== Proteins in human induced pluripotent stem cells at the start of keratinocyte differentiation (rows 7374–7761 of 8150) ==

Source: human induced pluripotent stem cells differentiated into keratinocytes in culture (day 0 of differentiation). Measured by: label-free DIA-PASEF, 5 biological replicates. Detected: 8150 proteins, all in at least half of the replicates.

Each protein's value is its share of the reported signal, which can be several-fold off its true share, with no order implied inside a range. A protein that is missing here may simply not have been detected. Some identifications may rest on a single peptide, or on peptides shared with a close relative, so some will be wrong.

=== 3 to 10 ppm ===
symbol	name
ACP6	Lysophosphatidic acid phosphatase type 6
ADAM15	Disintegrin and metalloproteinase domain-containing protein 15
ADGRB1	Adhesion G protein-coupled receptor B1
AFM	Afamin
AFTPH	Aftiphilin
AIG1	Androgen-induced gene 1 protein
AKR1C3	Aldo-keto reductase family 1 member C3
AKT3	RAC-gamma serine/threonine-protein kinase
ALG13	UDP-N-acetylglucosamine transferase subunit ALG13
ALKBH1	Nucleic acid dioxygenase ALKBH1
AMMECR1L	AMMECR1-like protein
AMN1	Protein AMN1 homolog
AMPD3	AMP deaminase 3
AP4E1	AP-4 complex subunit epsilon-1
APBB2	Amyloid beta precursor protein binding family B member 2
ARHGAP10	Rho GTPase-activating protein 10
ARHGAP23	Rho GTPase-activating protein 23
ARID4A	AT-rich interactive domain-containing protein 4A
ARL2BP	ADP-ribosylation factor-like protein 2-binding protein
ASB6	Ankyrin repeat and SOCS box protein 6
ASTE1	Single-strand DNA endonuclease ASTE1
ASXL2	Putative Polycomb group protein ASXL2
ATF3	Cyclic AMP-dependent transcription factor ATF-3
ATF6B	Cyclic AMP-dependent transcription factor ATF-6 beta
ATF7	Cyclic AMP-dependent transcription factor ATF-7
ATP11B	Phospholipid-transporting ATPase IF
ATP13A2	Polyamine-transporting ATPase 13A2
ATXN1L	Ataxin-1-like
BHMT	Betaine--homocysteine S-methyltransferase 1
BID	BH3-interacting domain death agonist
BLOC1S4	Biogenesis of lysosome-related organelles complex 1 subunit 4
BMI1	Polycomb complex protein BMI-1
BOLA3	BolA-like protein 3
BRI3BP	BRI3-binding protein
BRSK2	Serine/threonine-protein kinase BRSK2
BSDC1	BSD domain-containing protein 1
C2orf68	UPF0561 protein C2orf68
C2orf76	UPF0538 protein C2orf76
C5orf24	UPF0461 protein C5orf24
C7orf25	UPF0415 protein C7orf25
CAMK1D	Calcium/calmodulin-dependent protein kinase type 1D
CARD19	Caspase recruitment domain-containing protein 19
CCDC144A	Coiled-coil domain-containing protein 144A
CCNE1	G1/S-specific cyclin-E1
CCSER1	Serine-rich coiled-coil domain-containing protein 1
CDC45	Cell division control protein 45 homolog
CDS1	Phosphatidate cytidylyltransferase 1
CELSR1	Cadherin EGF LAG seven-pass G-type receptor 1
CENATAC	Centrosomal AT-AC splicing factor
CENPA	Histone H3-like centromeric protein A
CEP128	Centrosomal protein of 128 kDa
CEP57	Centrosomal protein of 57 kDa
CEP68	Centrosomal protein of 68 kDa
CFAP418	Cilia- and flagella-associated protein 418
CHST12	Carbohydrate sulfotransferase 12
CIAO2B	Cytosolic iron-sulfur assembly component 2B
CISD3	CDGSH iron-sulfur domain-containing protein 3, mitochondrial
CLK4	Dual specificity protein kinase CLK4
CLMN	Calmin
CLN3	Battenin
CMTM3	CKLF-like MARVEL transmembrane domain-containing protein 3
CMTR2	Cap-specific mRNA (nucleoside-2'-O-)-methyltransferase 2
COQ9	Ubiquinone biosynthesis protein COQ9, mitochondrial
CORO2B	Coronin-2B
COX17	Cytochrome c oxidase copper chaperone
CPTP	Ceramide-1-phosphate transfer protein
CPXM1	Probable carboxypeptidase X1
CPZ	Carboxypeptidase Z
CRB2	Protein crumbs homolog 2
CROT	Peroxisomal carnitine O-octanoyltransferase
CSGALNACT2	Chondroitin sulfate N-acetylgalactosaminyltransferase 2
CSPG4	Chondroitin sulfate proteoglycan 4
CST3	Cystatin-C
CTBS	Di-N-acetylchitobiase
CTDSP1	Carboxy-terminal domain RNA polymerase II polypeptide A small phosphatase 1
CYB5R4	Cytochrome b5 reductase 4
CYRIA	CYFIP-related Rac1 interactor A
DAB2	Disabled homolog 2
DCAF6	DDB1- and CUL4-associated factor 6
DEF6	Differentially expressed in FDCP 6 homolog
DEPDC5	GATOR1 complex protein DEPDC5
DGAT1	Diacylglycerol O-acyltransferase 1
DGCR2	Integral membrane protein DGCR2/IDD
DGKH	Diacylglycerol kinase eta
DHX32	Putative pre-mRNA-splicing factor ATP-dependent RNA helicase DHX32
DIP2C	Disco-interacting protein 2 homolog C
DIPK1B	Divergent protein kinase domain 1B
DOK1	Docking protein 1
DTD2	D-aminoacyl-tRNA deacylase 2
DTWD2	tRNA-uridine aminocarboxypropyltransferase 2
DTX2	Probable E3 ubiquitin-protein ligase DTX2
DUSP14	Dual specificity protein phosphatase 14
DUSP22	Dual specificity protein phosphatase 22
DYNC2I1	Cytoplasmic dynein 2 intermediate chain 1
EEPD1	Endonuclease/exonuclease/phosphatase family domain-containing protein 1
EHHADH	Peroxisomal bifunctional enzyme
ELF1	ETS-related transcription factor Elf-1
ERVH48-1	Suppressyn
ESCO2	N-acetyltransferase ESCO2
EURL	Protein EURL homolog
EVI5L	EVI5-like protein
EVPL	Envoplakin
FAM114A1	Protein NOXP20
FAM193B	Protein FAM193B
FAM98C	Protein FAM98C
FBN1	Fibrillin-1
FBXO42	F-box only protein 42
FBXO5	F-box only protein 5
FBXO9	F-box only protein 9
FBXW4	F-box/WD repeat-containing protein 4
FGFR1OP2	FGFR1 oncogene partner 2
FHIP2B	FHF complex subunit HOOK-interacting protein 2B
FLYWCH2	FLYWCH family member 2
FOXJ2	Forkhead box protein J2
FOXN3	Forkhead box protein N3
FRMD6	FERM domain-containing protein 6
FUNDC1	FUN14 domain-containing protein 1
FUT4	Alpha-(1,3)-fucosyltransferase 4
FYN	Tyrosine-protein kinase Fyn
GAB1	GRB2-associated-binding protein 1
GALNT12	Polypeptide N-acetylgalactosaminyltransferase 12
GALNT6	Polypeptide N-acetylgalactosaminyltransferase 6
GFOD1	Glucose-fructose oxidoreductase domain-containing protein 1
GGNBP2	Gametogenetin-binding protein 2
GLI3	Transcriptional activator GLI3
GLMP	Glycosylated lysosomal membrane protein
GOLM2	Protein GOLM2
GPR143	G-protein coupled receptor 143
GPR180	Integral membrane protein GPR180
GSDMA	Gasdermin-A
GTF2IRD1	General transcription factor II-I repeat domain-containing protein 1
GTF3A	Transcription factor IIIA
H2BC20P/H2BC19P	Putative histone H2B type 2-C
H2BC3	Histone H2B type 1-B
HDAC10	Polyamine deacetylase HDAC10
HDAC4	Histone deacetylase 4
HECA	Headcase protein homolog
HEPH	Hephaestin
HERVK_113	Endogenous retrovirus group K member 113 Gag polyprotein
HEXD	Hexosaminidase D
HOMEZ	Homeobox and leucine zipper protein Homez
HPSE	Heparanase
HSD3B7	3 beta-hydroxysteroid dehydrogenase type 7
ICAM1	Intercellular adhesion molecule 1
ICE1	Little elongation complex subunit 1
IDUA	Alpha-L-iduronidase
IFI35	Interferon-induced 35 kDa protein
IFNGR1	Interferon gamma receptor 1
IFT57	Intraflagellar transport protein 57 homolog
IL1RAP	Interleukin-1 receptor accessory protein
IQCJ-SCHIP1/SCHIP1	IQCJ-SCHIP1 readthrough transcript protein
IREB2	Iron-responsive element-binding protein 2
KATNAL1	Katanin p60 ATPase-containing subunit A-like 1
KDF1	Keratinocyte differentiation factor 1
KDM1B	Lysine-specific histone demethylase 2
KIAA1191	Putative monooxygenase p33MONOX
KLHDC8B	Kelch domain-containing protein 8B
KLHL20	Kelch-like protein 20
KLHL22	Kelch-like protein 22
KLHL36	Kelch-like protein 36
KMT5C	Histone-lysine N-methyltransferase KMT5C
KNDC1	Kinase non-catalytic C-lobe domain-containing protein 1
KPNA5	Importin subunit alpha-6
KRIT1	Krev interaction trapped protein 1
LAMB3	Laminin subunit beta-3
LAMC2	Laminin subunit gamma-2
LDHAL6B	L-lactate dehydrogenase A-like 6B
LEPROT	Leptin receptor gene-related protein
LITAF	Lipopolysaccharide-induced tumor necrosis factor-alpha factor
LMBRD1	Lysosomal cobalamin transport escort protein LMBD1
LMF1	Lipase maturation factor 1
LNX1	E3 ubiquitin-protein ligase LNX
LNX2	Ligand of Numb protein X 2
LYSMD3	LysM and putative peptidoglycan-binding domain-containing protein 3
LZTS1	Leucine zipper putative tumor suppressor 1
LZTS3	Leucine zipper putative tumor suppressor 3
MAFF	Transcription factor MafF
MAP3K1	Mitogen-activated protein kinase kinase kinase 1
MAP7D2	MAP7 domain-containing protein 2
MAPKBP1	Mitogen-activated protein kinase-binding protein 1
MARF1	Meiosis regulator and mRNA stability factor 1
MED13	Mediator of RNA polymerase II transcription subunit 13
MFHAS1	Malignant fibrous histiocytoma-amplified sequence 1
Mgu	Uroporphyrinogen-III synthase
MINDY2	Ubiquitin carboxyl-terminal hydrolase MINDY-2
MOCOS	Molybdenum cofactor sulfurase
MPP1	55 kDa erythrocyte membrane protein
MREG	Melanoregulin
MRNIP	MRN complex-interacting protein
MRPL36	Large ribosomal subunit protein bL36m
MT-ND6	NADH-ubiquinone oxidoreductase chain 6
MTERF1	Transcription termination factor 1, mitochondrial
MTIF3	Translation initiation factor IF-3, mitochondrial
MTNAP1	Mitochondrial nucleoid-associated protein 1
MTRES1	Mitochondrial transcription rescue factor 1
MTRF1	Peptide chain release factor 1, mitochondrial
MUS81	Structure-specific endonuclease subunit MUS81
MYL3	Myosin light chain 3
MYO7A	Unconventional myosin-VIIa
NAB1	NGFI-A-binding protein 1
NACAD	NAC-alpha domain-containing protein 1
NARF	Nuclear prelamin A recognition factor
NCKAP5L	Nck-associated protein 5-like
NCOA7	Nuclear receptor coactivator 7
NCS1	Neuronal calcium sensor 1
NDRG1	Protein NDRG1
NECTIN3	Nectin-3
NEMP1	Nuclear envelope integral membrane protein 1
NRP2	Neuropilin-2
OMA1	Metalloendopeptidase OMA1, mitochondrial
OSBPL5	Oxysterol-binding protein-related protein 5
OSCP1	Protein OSCP1
OTUD5	OTU domain-containing protein 5
P2RX4	P2X purinoceptor 4
PAK6	Serine/threonine-protein kinase PAK 6
PCBP4	Poly(rC)-binding protein 4
PCLAF	PCNA-associated factor
PCNX3	Pecanex-like protein 3
PDZD7	PDZ domain-containing protein 7
PGPEP1	Pyroglutamyl-peptidase 1
PHACTR2	Phosphatase and actin regulator 2
PHC3	Polyhomeotic-like protein 3
PHF20	PHD finger protein 20
PHF21A	PHD finger protein 21A
PHLDA3	Pleckstrin homology-like domain family A member 3
PIEZO1	Piezo-type mechanosensitive ion channel component 1
PIGA	Phosphatidylinositol N-acetylglucosaminyltransferase subunit A
PIGL	N-acetylglucosaminyl-phosphatidylinositol de-N-acetylase
PIGM	GPI alpha-1,4-mannosyltransferase I, catalytic subunit
PIGQ	Phosphatidylinositol N-acetylglucosaminyltransferase subunit Q
PLAU	Urokinase-type plasminogen activator
PLEKHA3	Pleckstrin homology domain-containing family A member 3
PLEKHG5	Pleckstrin homology domain-containing family G member 5
PLP2	Proteolipid protein 2
PNKD	Probable thioesterase PNKD
PNPO	Pyridoxine-5'-phosphate oxidase
POSTN	Periostin
PPP1R13B	Apoptosis-stimulating of p53 protein 1
PPTC7	Protein phosphatase PTC7 homolog
PRKCA	Protein kinase C alpha type
PRKCH	Protein kinase C eta type
PRKX	cAMP-dependent protein kinase catalytic subunit PRKX
PSMB9	Proteasome subunit beta type-9
PSMC3IP	Homologous-pairing protein 2 homolog
PSTPIP2	Proline-serine-threonine phosphatase-interacting protein 2
PTMS	Parathymosin
PTP4A1	Protein tyrosine phosphatase type IVA 1
PTS	6-pyruvoyl tetrahydrobiopterin synthase
PXK	PX domain-containing protein kinase-like protein
PXMP2	Peroxisomal membrane protein 2
Q6ZUG5	Uncharacterized protein FLJ43738
RAB11FIP4	Rab11 family-interacting protein 4
RAB31	Ras-related protein Rab-31
RAB40C	Ras-related protein Rab-40C
RABAC1	Prenylated Rab acceptor protein 1
RAD9A	Cell cycle checkpoint control protein RAD9A
RC3H2	Roquin-2
RDH10	Retinol dehydrogenase 10
REEP3	Receptor expression-enhancing protein 3
RENBP	N-acylglucosamine 2-epimerase
RHBDF2	Inactive rhomboid protein 2
RILPL1	RILP-like protein 1
RIPOR1	Rho family-interacting cell polarization regulator 1
RLN1	Prorelaxin H1
RNF149	E3 ubiquitin-protein ligase RNF149
RNLS	Renalase
ROGDI	Protein rogdi homolog
ROR2	Tyrosine-protein kinase transmembrane receptor ROR2
RUNX1T1	Protein CBFA2T1
S100A16	Protein S100-A16
SAP30L	Histone deacetylase complex subunit SAP30L
SBSN	Suprabasin
SCAPER	S phase cyclin A-associated protein in the endoplasmic reticulum
SCNN1A	Epithelial sodium channel subunit alpha
SDK1	Protein sidekick-1
SDK2	Protein sidekick-2
SDSL	Serine dehydratase-like
SELENOK	Selenoprotein K
SENP7	Sentrin-specific protease 7
SENP8	Sentrin-specific protease 8
SEPTIN5	Septin-5
SERAC1	Protein SERAC1
SESN1	Sestrin-1
SGK3	Serine/threonine-protein kinase Sgk3
SH2B1	SH2B adapter protein 1
SH2B2	SH2B adapter protein 2
SH2D4A	SH2 domain-containing protein 4A
SHCBP1	SHC SH2 domain-binding protein 1
SHROOM4	Protein Shroom4
SIGIRR	Single Ig IL-1-related receptor
SIL1	Nucleotide exchange factor SIL1
SIRPA	Tyrosine-protein phosphatase non-receptor type substrate 1
SLC16A2	Monocarboxylate transporter 8
SLC19A1	Reduced folate transporter
SLC23A2	Solute carrier family 23 member 2
SLC25A35	Solute carrier family 25 member 35
SLC25A40	Mitochondrial glutathione transporter SLC25A40
SLC30A5	Proton-coupled zinc antiporter SLC30A5
SLC35A4	SLC35A4 upstream open reading frame protein
SLC35E1	Solute carrier family 35 member E1
SLC38A9	Neutral amino acid transporter 9
SLC43A2	Large neutral amino acids transporter small subunit 4
SLC52A2/SLC52A1	Solute carrier family 52, riboflavin transporter, member 2
SMTN	Smoothelin
SMUG1	Single-strand selective monofunctional uracil DNA glycosylase
SMYD2	N-lysine methyltransferase SMYD2
SNAPIN	SNARE-associated protein Snapin
SNX13	Sorting nexin-13
SNX30	Sorting nexin-30
SOX13	Transcription factor SOX-13
SRSF12	Serine/arginine-rich splicing factor 12
SS18	Protein SSXT
ST6GALNAC3	Alpha-N-acetylgalactosaminide alpha-2,6-sialyltransferase 3
STARD3	StAR-related lipid transfer protein 3
STK16	Serine/threonine-protein kinase 16
STRA6	Receptor for retinol uptake STRA6
SUCO	SUN domain-containing ossification factor
SUPT7L	STAGA complex 65 subunit gamma
SYDE1	Rho GTPase-activating protein SYDE1
SYNJ2	Synaptojanin-2
SYT7	Synaptotagmin-7
SZT2	KICSTOR complex protein SZT2
TAB3	TGF-beta-activated kinase 1 and MAP3K7-binding protein 3
TANC2	Protein TANC2
TCF7L2	Transcription factor 7-like 2
TDRD7	Tudor domain-containing protein 7
TET1	Methylcytosine dioxygenase TET1
TFDP1	Transcription factor Dp-1
TGFBI	Transforming growth factor-beta-induced protein ig-h3
TIMM9	Mitochondrial import inner membrane translocase subunit Tim9
TLE4	Transducin-like enhancer protein 4
TM2D1	TM2 domain-containing protein 1
TM2D3	TM2 domain-containing protein 3
TMEM132A	Transmembrane protein 132A
TMEM138	Transmembrane protein 138
TMEM254	Transmembrane protein 254
TMEM63B	Mechanosensitive cation channel TMEM63B
TMUB2	Transmembrane and ubiquitin-like domain-containing protein 2
TNKS	Poly [ADP-ribose] polymerase tankyrase-1
TOB2	Protein Tob2
TPCN1	Two pore channel protein 1
TRAF7	E3 ubiquitin-protein ligase TRAF7
TRAPPC14	Trafficking protein particle complex subunit 14
TRIM4	E3 ubiquitin-protein ligase TRIM4
TRIM41	E3 ubiquitin-protein ligase TRIM41
TRMT13	tRNA:m(4)X modification enzyme TRM13 homolog
TRMU	Mitochondrial tRNA-specific 2-thiouridylase 1
TRPC4	Short transient receptor potential channel 4
TRPM7	Transient receptor potential cation channel subfamily M member 7
TSEN15	tRNA-splicing endonuclease subunit Sen15
TXNL4B	Thioredoxin-like protein 4B
UBE2G2	Ubiquitin-conjugating enzyme E2 G2
UBXN2B	UBX domain-containing protein 2B
UGCG	Ceramide glucosyltransferase
ULK3	Serine/threonine-protein kinase ULK3
UPP1	Uridine phosphorylase 1
USP40	Ubiquitin carboxyl-terminal hydrolase 40
UTY	Histone demethylase UTY
UVRAG	UV radiation resistance-associated gene protein
VPS13D	Intermembrane lipid transfer protein VPS13D
VPS54	Vacuolar protein sorting-associated protein 54
WDR47	WD repeat-containing protein 47
WWC1	Protein KIBRA
YOD1	Ubiquitin thioesterase OTU1
ZBTB14	Zinc finger and BTB domain-containing protein 14
ZBTB2	Zinc finger and BTB domain-containing protein 2
ZBTB3	Zinc finger and BTB domain-containing protein 3
ZBTB44	Zinc finger and BTB domain-containing protein 44
ZDHHC4	Palmitoyltransferase ZDHHC4
ZDHHC7	Palmitoyltransferase ZDHHC7
ZFP62	Zinc finger protein 62 homolog
ZFYVE9	Zinc finger FYVE domain-containing protein 9
ZIC5	Zinc finger protein ZIC 5
ZKSCAN1	Zinc finger protein with KRAB and SCAN domains 1
ZNF101	Zinc finger protein 101
ZNF14	Zinc finger protein 14
ZNF286B	Putative zinc finger protein 286B
ZNF329	Zinc finger protein 329
ZNF417	Zinc finger protein 417
ZNF496	Zinc finger protein 496
ZNF594	Zinc finger protein 594
ZNF625	Zinc finger protein 625
ZNF646	Zinc finger protein 646
ZNF660	Zinc finger protein 660
ZNF664	Zinc finger protein 664
ZNRD2	Protein ZNRD2
ZSCAN16	Zinc finger and SCAN domain-containing protein 16
ZSCAN25	Zinc finger and SCAN domain-containing protein 25